Proteins co-immunoprecipitated with CAMKV from mouse hippocampus

CAMKV (CaM kinase-like vesicle-associated) is a neuronal pseudokinase that binds calmodulin. Hippocampal lysates from mice were immunoprecipitated with an anti-CAMKV antibody, and the captured proteins were compared with beads processed without antibody. This co-immunoprecipitation was used to test whether CAMKV associates with the GABA-A receptor alpha-1 subunit in brain tissue.

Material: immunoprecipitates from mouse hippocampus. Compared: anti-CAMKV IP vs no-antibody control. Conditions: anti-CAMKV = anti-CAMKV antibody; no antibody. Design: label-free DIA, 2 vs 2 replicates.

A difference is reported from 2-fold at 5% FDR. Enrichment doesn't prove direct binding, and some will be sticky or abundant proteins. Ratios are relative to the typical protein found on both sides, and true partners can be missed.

Of 735 proteins compared, 11 were enriched.

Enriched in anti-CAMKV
- CaM kinase-like vesicle-associated protein (Camkv) | 18x, 2/2 agree, q=1e-05
- Neuroligin-2 (Nlgn2) | 12x, 2/2 agree, q=2e-05
- Glypican-1 (Gpc1) | 10x, 2/2 agree, q=4e-05
- Gamma-aminobutyric acid receptor subunit alpha-1 (Gabra1) | 9.8x, 2/2 agree, q=2e-05
- Neurexin-1 (Nrxn1) | 5.7x, 2/2 agree, q=0.0002
- Complexin-2 (Cplx2) | 2.6x, 2/2 agree, q=0.02
- Acyl-coenzyme A thioesterase 13 (Acot13) | 2.3x, 2/2 agree, q=0.03

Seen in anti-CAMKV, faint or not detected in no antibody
- Glypican-5 (Gpc5) | 2/2 replicates
- Gamma-aminobutyric acid receptor subunit alpha-4 (Gabra4) | 2/2 replicates
- Transient receptor potential cation channel subfamily V member 2 (Trpv2) | 2/2 replicates
- Calmodulin-1 (Calm1/Calm2/Calm3) | 2/2 replicates

Besides CAMKV itself, the GABA-A receptor subunit Gabra1 (about 10-fold) and the inhibitory synapse adhesion proteins neuroligin-2 and neurexin-1 are enriched, and Gabra4 was detected only in the antibody pull-down. Calmodulin was also detected only with the antibody, which fits CAMKV's calmodulin-binding domain. The control is beads without antibody, not an irrelevant antibody, so proteins that bind any immunoglobulin would also score.